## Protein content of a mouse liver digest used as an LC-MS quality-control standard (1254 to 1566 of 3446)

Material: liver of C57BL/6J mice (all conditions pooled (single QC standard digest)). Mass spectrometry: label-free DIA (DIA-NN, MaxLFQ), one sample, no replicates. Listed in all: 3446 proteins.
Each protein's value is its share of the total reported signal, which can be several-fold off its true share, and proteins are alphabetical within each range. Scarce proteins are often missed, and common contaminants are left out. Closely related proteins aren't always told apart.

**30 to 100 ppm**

| Gene | Name |
| --- | --- |
| A1cf | APOBEC1 complementation factor |
| Abca9 | ATP-binding cassette sub-family A member 9 |
| Abcc6 | ATP-binding cassette sub-family C member 6 |
| Abce1 | ATP-binding cassette sub-family E member 1 |
| Abhd11 | sn-1-specific diacylglycerol lipase ABHD11 |
| Abracl | Costars family protein ABRACL |
| Acacb | Acetyl-CoA carboxylase 2 |
| Acot12 | Acetyl-coenzyme A thioesterase |
| Acot7 | Cytosolic acyl coenzyme A thioester hydrolase |
| Actr1b | Beta-centractin |
| Adsl | Adenylosuccinate lyase |
| Adss2 | Adenylosuccinate synthetase isozyme 2 |
| Afmid | Kynurenine formamidase |
| Aimp2 | Aminoacyl tRNA synthase complex-interacting multifunctional protein 2 |
| Alyref | THO complex subunit 4 |
| Aox1 | Aldehyde oxidase 1 |
| Ap1g1 | AP-1 complex subunit gamma-1 |
| Ap1m1 | AP-1 complex subunit mu-1 |
| Api5 | Apoptosis inhibitor 5 |
| Apob | Apolipoprotein B-100 |
| Apoc1 | Apolipoprotein C-I |
| Apoc3 | Apolipoprotein C-III |
| Aprt | Adenine phosphoribosyltransferase |
| Arf5 | ADP-ribosylation factor 5 |
| Arfgap2 | ADP-ribosylation factor GTPase-activating protein 2 |
| Arl1 | ADP-ribosylation factor-like protein 1 |
| Arl6ip5 | PRA1 family protein 3 |
| Asgr2 | Asialoglycoprotein receptor 2 |
| Atl2 | Atlastin-2 |
| Atp6v1a | V-type proton ATPase catalytic subunit A |
| Atp6v1b2 | V-type proton ATPase subunit B, brain isoform |
| Atp6v1e1 | V-type proton ATPase subunit E 1 |
| Blmh | Bleomycin hydrolase |
| Blvra | Biliverdin reductase A |
| Btf3 | Transcription factor BTF3 |
| Cap1 | Adenylyl cyclase-associated protein 1 |
| Capn1 | Calpain-1 catalytic subunit |
| Cars1 | Cysteine--tRNA ligase, cytoplasmic |
| Cd38 | ADP-ribosyl cyclase/cyclic ADP-ribose hydrolase 1 |
| Cdc42 | Cell division control protein 42 homolog |
| Cers2 | Ceramide synthase 2 |
| Ces1e | Carboxylesterase 1E |
| Cfl2 | Cofilin-2 |
| Cgn | Cingulin |
| Chmp3 | Charged multivesicular body protein 3 |
| Clpx | ATP-dependent clpX-like chaperone, mitochondrial |
| Cltb | Clathrin light chain B |
| Clu | Clusterin |
| Cnn3 | Calponin-3 |
| Coa3 | Cytochrome c oxidase assembly factor 3 homolog, mitochondrial |
| Col4a2 | Collagen alpha-2(IV) chain |
| Cops2 | COP9 signalosome complex subunit 2 |
| Cops3 | COP9 signalosome complex subunit 3 |
| Cops4 | COP9 signalosome complex subunit 4 |
| Coq6 | Ubiquinone biosynthesis monooxygenase COQ6, mitochondrial |
| Coro1a | Coronin-1A |
| Coro1c | Coronin-1C |
| Cox7a1 | Cytochrome c oxidase subunit 7A1, mitochondrial |
| Creld2 | Protein disulfide isomerase Creld2 |
| Crk | Adapter molecule crk |
| Crkl | Crk-like protein |
| Csde1 | Cold shock domain-containing protein E1 |
| Cstb | Cystatin-B |
| Ctnnd1 | Catenin delta-1 |
| Ctsa | Lysosomal protective protein |
| Ctsc | Dipeptidyl peptidase 1 |
| Cxadr | Coxsackievirus and adenovirus receptor homolog |
| Cyp2d11 | Cytochrome P450 2D11 |
| Dazap1 | DAZ-associated protein 1 |
| Ddx6 | Probable ATP-dependent RNA helicase DDX6 |
| Dera | Deoxyribose-phosphate aldolase |
| Des | Desmin |
| Dglucy | D-glutamate cyclase, mitochondrial |
| Dhcr24 | Delta(24)-sterol reductase |
| Dkc1 | H/ACA ribonucleoprotein complex subunit DKC1 |
| Dnaja2 | DnaJ homolog subfamily A member 2 |
| Dpysl2 | Dihydropyrimidinase-related protein 2 |
| Dynll1 | Dynein light chain 1, cytoplasmic |
| Dynll2 | Dynein light chain 2, cytoplasmic |
| Dynlrb1 | Dynein light chain roadblock-type 1 |
| Eea1 | Early endosome antigen 1 |
| Eif2a | Eukaryotic translation initiation factor 2A |
| Eif2b4 | Translation initiation factor eIF2B subunit delta |
| Eif3g | Eukaryotic translation initiation factor 3 subunit G |
| Eif3j1/Eif3j2 | Eukaryotic translation initiation factor 3 subunit J-A |
| Eif3k | Eukaryotic translation initiation factor 3 subunit K |
| Eif4a3 | Eukaryotic initiation factor 4A-III |
| Eif4h | Eukaryotic translation initiation factor 4H |
| Elavl1 | ELAV-like protein 1 |
| Eml2 | Echinoderm microtubule-associated protein-like 2 |
| Eps8l2 | Epidermal growth factor receptor kinase substrate 8-like protein 2 |
| Erap1 | Endoplasmic reticulum aminopeptidase 1 |
| Ergic1 | Endoplasmic reticulum-Golgi intermediate compartment protein 1 |
| Eva1a | Protein eva-1 homolog A |
| Ewsr1 | RNA-binding protein EWS |
| Faah | Fatty-acid amide hydrolase 1 |
| Fabp2 | Fatty acid-binding protein, intestinal |
| Fabp3 | Fatty acid-binding protein, heart |
| Fads1 | Acyl-CoA (8-3)-desaturase |
| Fads2 | Acyl-CoA 6-desaturase |
| Fahd1 | Oxaloacetate tautomerase FAHD1, mitochondrial |
| Fbl | rRNA 2'-O-methyltransferase fibrillarin |
| Fdxr | NADPH:adrenodoxin oxidoreductase, mitochondrial |
| Fech | Ferrochelatase, mitochondrial |
| Fermt2 | Fermitin family homolog 2 |
| Fggy | FGGY carbohydrate kinase domain-containing protein |
| Fkbp11 | Peptidyl-prolyl cis-trans isomerase FKBP11 |
| Fkbp5 | Peptidyl-prolyl cis-trans isomerase FKBP5 |
| Fkbp8 | Peptidyl-prolyl cis-trans isomerase FKBP8 |
| Fndc3a | Fibronectin type-III domain-containing protein 3A |
| Gaa | Lysosomal alpha-glucosidase |
| Gale | UDP-glucose 4-epimerase |
| Galk2 | N-acetylgalactosamine kinase |
| Galt | Galactose-1-phosphate uridylyltransferase |
| Gars1 | Glycine--tRNA ligase |
| Gart | Trifunctional purine biosynthetic protein adenosine-3 |
| Gch1 | GTP cyclohydrolase 1 |
| Gckr | Glucokinase regulatory protein |
| Gcn1 | Stalled ribosome sensor GCN1 |
| Gda | Guanine deaminase |
| Gfer | FAD-linked sulfhydryl oxidase ALR |
| Gfm1 | Elongation factor G, mitochondrial |
| Ggcx | Vitamin K-dependent gamma-carboxylase |
| Gjb1 | Gap junction beta-1 protein |
| Gmppb | Mannose-1-phosphate guanylyltransferase catalytic subunit beta |
| Gmps | GMP synthase [glutamine-hydrolyzing] |
| Gnaq | Guanine nucleotide-binding protein G(q) subunit alpha |
| Gnas | Guanine nucleotide-binding protein G(s) subunit alpha isoforms short |
| Gng12 | Guanine nucleotide-binding protein G(I)/G(S)/G(O) subunit gamma-12 |
| Gorasp2 | Golgi reassembly-stacking protein 2 |
| Gpx4 | Phospholipid hydroperoxide glutathione peroxidase GPX4 |
| Gstm5 | Glutathione S-transferase Mu 5 |
| Gstm7 | Glutathione S-transferase Mu 7 |
| Gstt3 | Glutathione S-transferase theta-3 |
| Gusb | Beta-glucuronidase |
| Hdgf | Hepatoma-derived growth factor |
| Hebp1 | Heme-binding protein 1 |
| Hmgcs1 | Hydroxymethylglutaryl-CoA synthase, cytoplasmic |
| Hsd17b6 | 17-beta-hydroxysteroid dehydrogenase type 6 |
| Hsph1 | Heat shock protein 105 kDa |
| Hykk | Hydroxylysine kinase |
| Itgb1 | Integrin beta-1 |
| Kpna3 | Importin subunit alpha-4 |
| L2hgdh | L-2-hydroxyglutarate dehydrogenase, mitochondrial |
| Lactb | Serine beta-lactamase-like protein LACTB, mitochondrial |
| Lamp1 | Lysosome-associated membrane glycoprotein 1 |
| Lars1 | Leucine--tRNA ligase, cytoplasmic |
| Lgals3bp | Galectin-3-binding protein |
| Lgmn | Legumain |
| Lmnb1 | Lamin-B1 |
| Lpcat3 | Lysophospholipid acyltransferase 5 |
| Lpgat1 | Acyl-CoA:lysophosphatidylglycerol acyltransferase 1 |
| Lpp | Lipoma-preferred partner homolog |
| Luc7l | Putative RNA-binding protein Luc7-like 1 |
| Lyplal1 | Lysophospholipase-like protein 1 |
| Lyrm4 | LYR motif-containing protein 4 |
| Magoh | Protein mago nashi homolog |
| Man2a1 | Alpha-mannosidase 2 |
| Map2k2 | Dual specificity mitogen-activated protein kinase kinase 2 |
| Mars1 | Methionine--tRNA ligase, cytoplasmic |
| Matr3 | Matrin-3 |
| Mavs | Mitochondrial antiviral-signaling protein |
| Mbl2 | Mannose-binding protein C |
| Mcee | Methylmalonyl-CoA epimerase, mitochondrial |
| Mecr | Enoyl-[acyl-carrier-protein] reductase, mitochondrial |
| Metap1 | Methionine aminopeptidase 1 |
| Mia3 | Transport and Golgi organization protein 1 homolog |
| Mix23 | Protein MIX23 |
| Mocs1 | Molybdenum cofactor biosynthesis protein 1 |
| Mrc1 | Macrophage mannose receptor 1 |
| Mri1 | Methylthioribose-1-phosphate isomerase |
| Mrps5 | Small ribosomal subunit protein uS5m |
| Mtdh | Protein LYRIC |
| Mtx2 | Metaxin-2 |
| Myg1 | MYG1 exonuclease |
| Myo1b | Unconventional myosin-Ib |
| Nadsyn1 | Glutamine-dependent NAD(+) synthetase |
| Naga | Alpha-N-acetylgalactosaminidase |
| Nags | N-acetylglutamate synthase, mitochondrial |
| Napa | Alpha-soluble NSF attachment protein |
| Ndufab1 | Acyl carrier protein, mitochondrial |
| Ndufaf2 | NADH dehydrogenase [ubiquinone] 1 alpha subcomplex assembly factor 2 |
| Nedd4 | E3 ubiquitin-protein ligase NEDD4 |
| Nlrx1 | NLR family member X1 |
| Nmt1 | Glycylpeptide N-tetradecanoyltransferase 1 |
| Nop56 | Nucleolar protein 56 |
| Npepl1 | Probable aminopeptidase NPEPL1 |
| Nras | GTPase NRas |
| Nsfl1c | NSFL1 cofactor p47 |
| Nudt19 | Acyl-coenzyme A diphosphatase NUDT19 |
| Nudt21 | Cleavage and polyadenylation specificity factor subunit 5 |
| Numb | Protein numb homolog |
| Nutf2 | Nuclear transport factor 2 |
| Opa1 | Dynamin-like GTPase OPA1, mitochondrial |
| Oxsr1 | Serine/threonine-protein kinase OSR1 |
| Palld | Palladin |
| Pctp | Phosphatidylcholine transfer protein |
| Pdap1 | 28 kDa heat- and acid-stable phosphoprotein |
| Pdcd10 | Programmed cell death protein 10 |
| Pdcd4 | Programmed cell death protein 4 |
| Pdcd5 | Programmed cell death protein 5 |
| Pdhx | Pyruvate dehydrogenase protein X component, mitochondrial |
| Pdlim1 | PDZ and LIM domain protein 1 |
| Pdzk1 | Na(+)/H(+) exchange regulatory cofactor NHE-RF3 |
| Pepd | Xaa-Pro dipeptidase |
| Pfkl | ATP-dependent 6-phosphofructokinase, liver type |
| Pgp | Glycerol-3-phosphate phosphatase |
| Pgrmc2 | Membrane-associated progesterone receptor component 2 |
| Phyhd1 | Phytanoyl-CoA dioxygenase domain-containing protein 1 |
| Picalm | Phosphatidylinositol-binding clathrin assembly protein |
| Plin2 | Perilipin-2 |
| Pmpca | Mitochondrial-processing peptidase subunit alpha |
| Pmpcb | Mitochondrial-processing peptidase subunit beta |
| Pon2 | Serum paraoxonase/arylesterase 2 |
| Ppcs | Phosphopantothenate--cysteine ligase |
| Ppm1a | Protein phosphatase 1A |
| Ppm1b | Protein phosphatase 1B |
| Ppt1 | Palmitoyl-protein thioesterase 1 |
| Prkar2a | cAMP-dependent protein kinase type II-alpha regulatory subunit |
| Prxl2a | Peroxiredoxin-like 2A |
| Psmb8 | Proteasome subunit beta type-8 |
| Psmd1 | 26S proteasome non-ATPase regulatory subunit 1 |
| Psmd4 | 26S proteasome non-ATPase regulatory subunit 4 |
| Psmd5 | 26S proteasome non-ATPase regulatory subunit 5 |
| Psmd8 | 26S proteasome non-ATPase regulatory subunit 8 |
| Ptges2 | Prostaglandin E synthase 2 |
| Pxmp4 | Peroxisomal membrane protein 4 |
| Rabggta | Geranylgeranyl transferase type-2 subunit alpha |
| Rac1 | Ras-related C3 botulinum toxin substrate 1 |
| Rala | Ras-related protein Ral-A |
| Ranbp1 | Ran-specific GTPase-activating protein |
| Rbmxl1 | RNA binding motif protein, X-linked-like-1 |
| Rbpms2 | RNA-binding protein with multiple splicing 2 |
| Rmdn1 | Regulator of microtubule dynamics protein 1 |
| Rmdn2 | Regulator of microtubule dynamics protein 2 |
| Rnps1 | RNA-binding protein with serine-rich domain 1 |
| Rps27 | Small ribosomal subunit protein eS27 |
| Rras | Ras-related protein R-Ras |
| Rsu1 | Ras suppressor protein 1 |
| Rtn3 | Reticulon-3 |
| S100a13 | Protein S100-A13 |
| Sarnp | SAP domain-containing ribonucleoprotein |
| Sbf1 | Myotubularin-related protein 5 |
| Scamp3 | Secretory carrier-associated membrane protein 3 |
| Scd1 | Acyl-CoA desaturase 1 |
| Scly | Selenocysteine lyase |
| Scpep1 | Retinoid-inducible serine carboxypeptidase |
| Sec63 | Translocation protein SEC63 homolog |
| Sepsecs | O-phosphoseryl-tRNA(Sec) selenium transferase |
| Septin2 | Septin-2 |
| Septin9 | Septin-9 |
| Serpinb6 | Serpin B6 |
| Sf1 | Splicing factor 1 |
| Sfxn2 | Sideroflexin-2 |
| Sfxn5 | Sideroflexin-5 |
| Skp1 | S-phase kinase-associated protein 1 |
| Slc22a1 | Solute carrier family 22 member 1 |
| Slc25a4 | ADP/ATP translocase 1 |
| Slc25a42 | Mitochondrial coenzyme A transporter SLC25A42 |
| Slc25a45 | Solute carrier family 25 member 45 |
| Smg1 | Serine/threonine-protein kinase SMG1 |
| Snrpd1 | Small nuclear ribonucleoprotein Sm D1 |
| Snrpg | Small nuclear ribonucleoprotein G |
| Sntb1 | Beta-1-syntrophin |
| Snx5 | Sorting nexin-5 |
| Spryd4 | SPRY domain-containing protein 4 |
| Srp14 | Signal recognition particle 14 kDa protein |
| Srp54 | Signal recognition particle subunit SRP54 |
| Srprb | Signal recognition particle receptor subunit beta |
| Srsf6 | Serine/arginine-rich splicing factor 6 |
| Ssb | Lupus La protein homolog |
| Ssbp1 | Single-stranded DNA-binding protein, mitochondrial |
| Sub1 | Activated RNA polymerase II transcriptional coactivator p15 |
| Sugct | Succinyl-CoA:glutarate CoA-transferase |
| Synj2bp | Synaptojanin-2-binding protein |
| Taco1 | Translational activator of cytochrome c oxidase 1 |
| Tcea1 | Transcription elongation factor A protein 1 |
| Thop1 | Thimet oligopeptidase |
| Tia1 | Cytotoxic granule associated RNA binding protein TIA1 |
| Timm44 | Mitochondrial import inner membrane translocase subunit TIM44 |
| Tm7sf2 | Delta(14)-sterol reductase TM7SF2 |
| Tmco1 | Calcium load-activated calcium channel |
| Tmed2 | Transmembrane emp24 domain-containing protein 2 |
| Tmed4 | Transmembrane emp24 domain-containing protein 4 |
| Tmed5 | Transmembrane emp24 domain-containing protein 5 |
| Tmem126a | Transmembrane protein 126A |
| Tmem19 | Transmembrane protein 19 |
| Tmem214 | Transmembrane protein 214 |
| Tmem30a | Cell cycle control protein 50A |
| Tomm22 | Mitochondrial import receptor subunit TOM22 homolog |
| Tpd52l2 | Tumor protein D54 |
| Tra2a | Transformer-2 protein homolog alpha |
| Trim28 | Transcription intermediary factor 1-beta |
| Ube2k | Ubiquitin-conjugating enzyme E2 K |
| Ube2l3 | Ubiquitin-conjugating enzyme E2 L3 |
| Ubqln1 | Ubiquilin-1 |
| Uchl3 | Ubiquitin carboxyl-terminal hydrolase isozyme L3 |
| Ufl1 | E3 UFM1-protein ligase 1 |
| Umps | Uridine 5'-monophosphate synthase |
| Upb1 | Beta-ureidopropionase |
| Upf1 | Regulator of nonsense transcripts 1 |
| Uso1 | General vesicular transport factor p115 |
| Vapb | Vesicle-associated membrane protein-associated protein B |
| Vat1 | Synaptic vesicle membrane protein VAT-1 homolog |
| Vps25 | Vacuolar protein-sorting-associated protein 25 |
| Vps26a | Vacuolar protein sorting-associated protein 26A |
| Vps26b | Vacuolar protein sorting-associated protein 26B |
| Vps28 | Vacuolar protein sorting-associated protein 28 homolog |
| Vps4b | Vacuolar protein sorting-associated protein 4B |
| Vwa5a | von Willebrand factor A domain-containing protein 5A |
| Washc4 | WASH complex subunit 4 |
| Yars1 | Tyrosine--tRNA ligase, cytoplasmic |
| Zc3h14 | Zinc finger CCCH domain-containing protein 14 |